## Protein copy numbers in unfractionated isolated human hepatocytes (rows 1–247 of 4459)

Hepatocytes were isolated from human donor livers by enzymatic dissociation and analysed as a whole population, without separating them by cell size. Hepatocytes are the main parenchymal cells of the liver and carry out most of its metabolic work, including ammonia detoxification, gluconeogenesis, fatty acid oxidation and drug metabolism. Within the liver lobule their functions differ between the periportal and pericentral zones, so an unfractionated preparation mixes cells from all zones.

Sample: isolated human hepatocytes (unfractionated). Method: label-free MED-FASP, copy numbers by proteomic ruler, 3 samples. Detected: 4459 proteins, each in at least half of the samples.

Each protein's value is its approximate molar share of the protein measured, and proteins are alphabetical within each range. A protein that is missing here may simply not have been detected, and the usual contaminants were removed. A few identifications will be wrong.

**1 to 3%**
* All-trans-retinol dehydrogenase [NAD(+)] ADH1B (ADH1B) [P00325]
* Fructose-bisphosphate aldolase B (ALDOB) [P05062]
* Liver carboxylesterase 1 (CES1) [P23141]
* Carbamoyl-phosphate synthase [ammonia], mitochondrial (CPS1) [P31327]
* Fatty acid-binding protein, liver (FABP1) [P07148]
* Histone H3.3 (H3-3A) [P84243]
* Histone H4 (H4C1) [P62805]
* 10 kDa heat shock protein, mitochondrial (HSPE1) [P61604]

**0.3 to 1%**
* 3-ketoacyl-CoA thiolase, mitochondrial (ACAA2) [P42765]
* Long-chain-fatty-acid--CoA ligase 1 (ACSL1) [P33121]
* Actin, cytoplasmic 2 (ACTG1) [P63261]
* Alcohol dehydrogenase 1C (ADH1C) [P00326]
* All-trans-retinol dehydrogenase [NAD(+)] ADH4 (ADH4) [P08319]
* Alanine--glyoxylate aminotransferase (AGXT) [P21549]
* Aldehyde dehydrogenase 1A1 (ALDH1A1) [P00352]
* Aldehyde dehydrogenase, mitochondrial (ALDH2) [P05091]
* Methylmalonate-semialdehyde/malonate-semialdehyde dehydrogenase [acylating], mitochondrial (ALDH6A1) [Q02252]
* Arginase-1 (ARG1) [P05089]
* Argininosuccinate synthase (ASS1) [P00966]
* ATP synthase F(1) complex subunit beta, mitochondrial (ATP5F1B) [P06576]
* Betaine--homocysteine S-methyltransferase 1 (BHMT) [Q93088]
* Calreticulin (CALR) [P27797]
* Carbonyl reductase [NADPH] 1 (CBR1) [P16152]
* Cytochrome b5 (CYB5A) [P00167]
* Acyl-CoA-binding protein (DBI) [P07108]
* L-xylulose reductase (DCXR) [Q7Z4W1]
* D-dopachrome decarboxylase (DDT/DDTL) [P30046]
* Enoyl-CoA hydratase, mitochondrial (ECHS1) [P30084]
* Elongation factor 1-alpha 1 (EEF1A1/EEF1A1P5) [P68104]
* Epoxide hydrolase 1 (EPHX1) [P07099]
* Electron transfer flavoprotein subunit alpha, mitochondrial (ETFA) [P13804]
* Electron transfer flavoprotein subunit beta (ETFB) [P38117]
* Fructose-1,6-bisphosphatase 1 (FBP1) [P09467]
* Formimidoyltransferase-cyclodeaminase (FTCD) [O95954]
* Glycine amidinotransferase, mitochondrial (GATM) [P50440]
* Glutamate dehydrogenase 1, mitochondrial (GLUD1) [P00367]
* Glyoxylate reductase/hydroxypyruvate reductase (GRHPR) [Q9UBQ7]
* Glutathione S-transferase A1 (GSTA1) [P08263]
* Glutathione S-transferase omega-1 (GSTO1) [P78417]
* Histone H2A type 2-C (H2AC20/H2AC18) [Q16777]
* Histone H2B type 2-E (H2BC21/H2BC3/H2BC17/…) [Q16778]
* Hydroxyacyl-coenzyme A dehydrogenase, mitochondrial (HADH) [Q16836]
* Hydroxymethylglutaryl-CoA synthase, mitochondrial (HMGCS2) [P54868]
* Keratin, type I cytoskeletal 18 (KRT18) [P05783]
* L-lactate dehydrogenase A chain (LDHA) [P00338]
* Ornithine transcarbamylase, mitochondrial (OTC) [P00480]
* Protein disulfide-isomerase (P4HB) [P07237]
* Phosphoenolpyruvate carboxykinase [GTP], mitochondrial (PCK2) [Q16822]
* Phosphatidylethanolamine-binding protein 1 (PEBP1) [P30086]
* Profilin-1 (PFN1) [P07737]
* Peroxiredoxin-1 (PRDX1) [Q06830]
* Peroxiredoxin-6 (PRDX6) [P30041]
* 2-iminobutanoate/2-iminopropanoate deaminase (RIDA) [P52758]
* Ubiquitin-ribosomal protein eS31 fusion protein (RPS27A) [P62979]
* Sorbitol dehydrogenase (SORD) [Q00796]
* Triosephosphate isomerase (TPI1) [P60174]
* Thiosulfate sulfurtransferase (TST) [Q16762]
* Thioredoxin (TXN) [P10599]
* UTP--glucose-1-phosphate uridylyltransferase (UGP2) [Q16851]

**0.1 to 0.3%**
* 4-aminobutyrate aminotransferase, mitochondrial (ABAT) [P80404]
* Putative protein-lysine deacylase ABHD14B (ABHD14B) [Q96IU4]
* 3-ketoacyl-CoA thiolase, peroxisomal (ACAA1) [P09110]
* Medium-chain specific acyl-CoA dehydrogenase, mitochondrial (ACADM) [P11310]
* Short-chain specific acyl-CoA dehydrogenase, mitochondrial (ACADS) [P16219]
* Short/branched chain specific acyl-CoA dehydrogenase, mitochondrial (ACADSB) [P45954]
* Acetyl-CoA acetyltransferase, mitochondrial (ACAT1) [P24752]
* Acyl-coenzyme A thioesterase 13 (ACOT13) [Q9NPJ3]
* Acyl-coenzyme A synthetase ACSM2B, mitochondrial (ACSM2B) [Q68CK6]
* Aminoacylase-1 (ACY1) [Q03154]
* Alcohol dehydrogenase 1A (ADH1A) [P07327]
* Alcohol dehydrogenase class-3 (ADH5) [P11766]
* Alcohol dehydrogenase 6 (ADH6) [P28332]
* Guanidino acid hydrolase, mitochondrial (AGMAT) [Q9BSE5]
* Adenosylhomocysteinase (AHCY) [P23526]
* Adenylate kinase 2, mitochondrial (AK2) [P54819]
* GTP:AMP phosphotransferase AK3, mitochondrial (AK3) [Q9UIJ7]
* Aldo-keto reductase family 1 member A1 (AKR1A1) [P14550]
* Aldo-keto reductase family 1 member C1 (AKR1C1) [Q04828]
* Aldo-keto reductase family 1 member C3 (AKR1C3) [P42330]
* Aldo-keto reductase family 7 member A3 (AKR7A3) [O95154]
* Cytosolic 10-formyltetrahydrofolate dehydrogenase (ALDH1L1) [O75891]
* Delta-1-pyrroline-5-carboxylate dehydrogenase, mitochondrial (ALDH4A1) [P30038]
* Succinate-semialdehyde dehydrogenase, mitochondrial (ALDH5A1) [P51649]
* Alpha-aminoadipic semialdehyde dehydrogenase (ALDH7A1) [P49419]
* Annexin A4 (ANXA4) [P09525]
* Annexin A6 (ANXA6) [P08133]
* Argininosuccinate lyase (ASL) [P04424]
* ATP synthase F(1) complex subunit alpha, mitochondrial (ATP5F1A) [P25705]
* ATP synthase F(0) complex subunit f, mitochondrial (ATP5MF) [P56134]
* ATP synthase peripheral stalk subunit d, mitochondrial (ATP5PD) [O75947]
* ATP synthase peripheral stalk subunit OSCP, mitochondrial (ATP5PO) [P48047]
* D-beta-hydroxybutyrate dehydrogenase, mitochondrial (BDH1) [Q02338]
* Flavin reductase (NADPH) (BLVRB) [P30043]
* Carbonic anhydrase 2 (CA2) [P00918]
* EF-hand calcium-binding domain-containing protein 11 (CALM2) [E7EMB3]
* Catalase (CAT) [P04040]
* Carboxymethylenebutenolidase homolog (CMBL) [Q96DG6]
* Cytochrome c oxidase subunit 4 isoform 1, mitochondrial (COX4I1) [P13073]
* Cytochrome c oxidase subunit 5A, mitochondrial (COX5A) [P20674]
* Cytochrome c oxidase subunit 6C (COX6C) [P09669]
* Cytochrome c oxidase subunit 7A2, mitochondrial (COX7A2) [P14406]
* Lambda-crystallin homolog (CRYL1) [Q9Y2S2]
* Quinone oxidoreductase (CRYZ) [Q08257]
* Cathepsin D (CTSD) [P07339]
* NADH-cytochrome b5 reductase 3 (CYB5R3) [P00387]
* Cytochrome c (CYCS) [P99999]
* CYP2A6 [A0A087WTI7]
* Cytochrome P450 2C19 (CYP2C19) [P33261]
* Cytochrome P450 2C8 (CYP2C8) [P10632]
* Cytochrome P450 3A4 (CYP3A4) [P08684]
* 2,4-dienoyl-CoA reductase [(3E)-enoyl-CoA-producing], mitochondrial (DECR1) [Q16698]
* Delta(3,5)-Delta(2,4)-dienoyl-CoA isomerase, mitochondrial (ECH1) [Q13011]
* Enoyl-CoA delta isomerase 1, mitochondrial (ECI1) [P42126]
* Peroxisomal bifunctional enzyme (EHHADH) [Q08426]
* Eukaryotic translation initiation factor 5A-1 (EIF5A/EIF5AL1) [P63241]
* Alpha-enolase (ENO1) [P06733]
* Fumarylacetoacetase (FAH) [P16930]
* Fumarate hydratase, mitochondrial (FH) [P07954]
* Flavin-containing monooxygenase 3 (FMO3) [P31513]
* Ferritin heavy chain (FTH1) [P02794]
* Ferritin light chain (FTL) [P02792]
* Glyceraldehyde-3-phosphate dehydrogenase (GAPDH) [P04406]
* Glutamine amidotransferase-like class 1 domain-containing protein 3, mitochondrial (GATD3) [P0DPI2]
* Glycine dehydrogenase (decarboxylating), mitochondrial (GLDC) [P23378]
* Glycine N-acyltransferase (GLYAT) [Q6IB77]
* Aspartate aminotransferase, cytoplasmic (GOT1) [P17174]
* Aspartate aminotransferase, mitochondrial (GOT2) [P00505]
* Glycerol-3-phosphate dehydrogenase [NAD(+)], cytoplasmic (GPD1) [P21695]
* Alanine aminotransferase 1 (GPT) [P24298]
* Glutathione S-transferase A2 (GSTA2) [P09210]
* Glutathione S-transferase kappa 1 (GSTK1) [Q9Y2Q3]
* Glutathione S-transferase Mu 1 (GSTM1) [P09488]
* Histone H1.4 (H1-4) [P10412]
* Histone H3-7 (H3-7) [Q5TEC6]
* 3-hydroxyanthranilate 3,4-dioxygenase (HAAO) [P46952]
* Trifunctional enzyme subunit alpha, mitochondrial (HADHA) [P40939]
* Trifunctional enzyme subunit beta, mitochondrial (HADHB) [P55084]
* 2-Hydroxyacid oxidase 1 (HAO1) [Q9UJM8]
* 3-hydroxyisobutyrate dehydrogenase, mitochondrial (HIBADH) [P31937]
* 3-hydroxyisobutyryl-CoA hydrolase, mitochondrial (HIBCH) [Q6NVY1]
* Adenosine 5'-monophosphoramidase HINT1 (HINT1) [P49773]
* 4-hydroxyphenylpyruvate dioxygenase (HPD) [P32754]
* 11-beta-hydroxysteroid dehydrogenase 1 (HSD11B1) [P28845]
* 3-hydroxyacyl-CoA dehydrogenase type-2 (HSD17B10) [Q99714]
* 17-beta-hydroxysteroid dehydrogenase 13 (HSD17B13) [Q7Z5P4]
* 17-beta-hydroxysteroid dehydrogenase type 6 (HSD17B6) [O14756]
* Endoplasmin (HSP90B1) [P14625]
* Endoplasmic reticulum chaperone BiP (HSPA5) [P11021]
* Stress-70 protein, mitochondrial (HSPA9) [P38646]
* Heat shock protein beta-1 (HSPB1) [P04792]
* 60 kDa heat shock protein, mitochondrial (HSPD1) [P10809]
* Isocitrate dehydrogenase [NADP] cytoplasmic (IDH1) [O75874]
* Isocitrate dehydrogenase [NADP], mitochondrial (IDH2) [P48735]
* Ketohexokinase (KHK) [P50053]
* Cytosol aminopeptidase (LAP3) [P28838]
* Amine oxidase [flavin-containing] B (MAOB) [P27338]
* S-adenosylmethionine synthase isoform type-1 (MAT1A) [Q00266]
* Malate dehydrogenase, mitochondrial (MDH2) [P40926]
* Microsomal glutathione S-transferase 1 (MGST1) [P10620]
* 3-mercaptopyruvate sulfurtransferase (MPST) [P25325]
* Cytochrome c oxidase subunit 2 (MT-CO2) [P00403]
* Metallothionein-2 (MT2A/MT1X/MT1G) [P02795]
* Mitochondrial amidoxime reducing component 2 (MTARC2) [Q969Z3]
* Mitochondrial carrier homolog 2 (MTCH2) [Q9Y6C9]
* C-1-tetrahydrofolate synthase, cytoplasmic (MTHFD1) [P11586]
* Microsomal triglyceride transfer protein large subunit (MTTP) [P55157]
* Cytochrome c oxidase subunit NDUFA4 (NDUFA4) [O00483]
* Nicotinamide N-methyltransferase (NNMT) [P40261]
* Parkinson disease protein 7 (PARK7) [Q99497]
* Phenazine biosynthesis-like domain-containing protein (PBLD) [P30039]
* Pyruvate carboxylase, mitochondrial (PC) [P11498]
* Pterin-4-alpha-carbinolamine dehydratase (PCBD1) [P61457]
* Protein disulfide-isomerase A3 (PDIA3) [P30101]
* Protein disulfide-isomerase A4 (PDIA4) [P13667]
* Protein disulfide-isomerase A6 (PDIA6) [Q15084]
* Phosphoglycerate mutase 1 (PGAM1) [P18669]
* Phosphoglycerate kinase 1 (PGK1) [P00558]
* Phosphoglucomutase-1 (PGM1) [P36871]
* Membrane-associated progesterone receptor component 1 (PGRMC1) [O00264]
* Prohibitin 1 (PHB1) [P35232]
* Prohibitin-2 (PHB2) [Q99623]
* D-3-phosphoglycerate dehydrogenase (PHGDH) [O43175]
* Pyruvate kinase PKLR (PKLR) [P30613]
* Peptidyl-prolyl cis-trans isomerase B (PPIB) [P23284]
* Peroxiredoxin-2 (PRDX2) [P32119]
* Peroxiredoxin-4 (PRDX4) [Q13162]
* Peroxiredoxin-5, mitochondrial (PRDX5) [P30044]
* Proteasome activator complex subunit 1 (PSME1) [Q06323]
* Prostaglandin reductase 1 (PTGR1) [Q14914]
* Parathymosin (PTMS) [P20962]
* Glycogen phosphorylase, liver form (PYGL) [P06737]
* Dihydropteridine reductase (QDPR) [P09417]
* Retinol dehydrogenase 16 (RDH16) [O75452]
* Receptor expression-enhancing protein 6 (REEP6) [Q96HR9]
* Large ribosomal subunit protein eL18 (RPL18) [Q07020]
* Large ribosomal subunit protein eL33 (RPL35A) [P18077]
* Large ribosomal subunit protein P2 (RPLP2) [P05387]
* Small ribosomal subunit protein uS13 (RPS18) [P62269]
* Small ribosomal subunit protein eS28 (RPS28) [P62857]
* Small ribosomal subunit protein uS3 (RPS3) [P23396]
* Small ribosomal subunit protein uS4 (RPS9) [P46781]
* Reticulon-4 (RTN4) [Q9NQC3]
* Sterol carrier protein 2 (SCP2) [P22307]
* Succinate dehydrogenase [ubiquinone] iron-sulfur subunit, mitochondrial (SDHB) [P21912]
* Methanethiol oxidase (SELENBP1) [Q13228]
* Serine hydroxymethyltransferase, cytosolic (SHMT1) [P34896]
* Tricarboxylate transport protein, mitochondrial (SLC25A1) [P53007]
* ADP/ATP translocase 3 (SLC25A6) [P12236]
* Long-chain fatty acid transport protein 5 (SLC27A5) [Q9Y2P5]
* Superoxide dismutase [Cu-Zn] (SOD1) [P00441]
* Superoxide dismutase [Mn], mitochondrial (SOD2) [P04179]
* Sulfotransferase 1A1 (SULT1A1) [P50225]
* Sulfotransferase 2A1 (SULT2A1) [Q06520]
* Triokinase/FMN cyclase (TKFC) [Q3LXA3]
* Thiol S-methyltransferase TMT1A (TMT1A) [Q9H8H3]
* Tubulin alpha-1B chain (TUBA1B) [P68363]
* Tubulin beta-4B chain (TUBB4B) [P68371]
* UDP-glucuronosyltransferase 2B7 (UGT2B7) [P16662]
* 14-3-3 protein epsilon (YWHAE) [P62258]

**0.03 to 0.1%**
* Adenylate kinase 4, mitochondrial (AK4) [P27144]
* Aldo-keto reductase family 1 member C4 (AKR1C4) [P17516]
* 2-aminomuconic semialdehyde dehydrogenase (ALDH8A1) [Q9H2A2]
* Adenine phosphoribosyltransferase (APRT) [P07741]
* Aspartate dehydrogenase domain-containing protein (ASPDH) [A6ND91]
* ATP synthase F(0) complex subunit g, mitochondrial (ATP5MG) [O75964]
* ATP synthase peripheral stalk subunit b, mitochondrial (ATP5PB) [P24539]
* UMP-CMP kinase (CMPK1) [P30085]
* Cytosolic non-specific dipeptidase (CNDP2) [Q96KP4]
* Dolichyl-diphosphooligosaccharide--protein glycosyltransferase subunit DAD1 (DAD1) [P61803]
* Enoyl-CoA hydratase domain-containing protein 2, mitochondrial (ECHDC2) [Q86YB7]
* Bifunctional epoxide hydrolase 2 (EPHX2) [P34913]
* Endoplasmic reticulum resident protein 29 (ERP29) [P30040]
* Flavin-containing monooxygenase 5 (FMO5) [P49326]
* Glycine N-methyltransferase (GNMT) [Q14749]
* Peroxisomal multifunctional enzyme type 2 (HSD17B4) [P51659]
* Hydroxysteroid dehydrogenase-like protein 2 (HSDL2) [Q6YN16]
* Heat shock protein HSP 90-beta (HSP90AB1) [P08238]
* Heat shock cognate 71 kDa protein (HSPA8) [P11142]
* Protein NipSnap homolog 1 (NIPSNAP1) [Q9BPW8]
* Omega-amidase NIT2 (NIT2) [Q9NQR4]
* Peptidyl-prolyl cis-trans isomerase A (PPIA) [P62937]
* Dolichyl-diphosphooligosaccharide--protein glycosyltransferase subunit 1 (RPN1) [P04843]
* Small ribosomal subunit protein uS17 (RPS11) [P62280]
* Serine hydroxymethyltransferase, mitochondrial (SHMT2) [P34897]
* Electrogenic aspartate/glutamate antiporter SLC25A13, mitochondrial (SLC25A13) [Q9UJS0]
* Beta-ureidopropionase (UPB1) [Q9UBR1]
* Non-selective voltage-gated ion channel VDAC1 (VDAC1) [P21796]

Classic hepatocyte metabolic enzymes lead the list, among them alcohol dehydrogenases ADH1B, ADH4 and ADH1C, aldolase B, liver fatty acid-binding protein and carboxylesterase 1. The urea cycle is well represented by CPS1, OTC, ASS1 and ARG1, alongside mitochondrial fatty acid oxidation and ketogenesis enzymes such as ECHS1, ACAA2, HADH and HMGCS2. Histones rank high, as expected for a nucleated cell.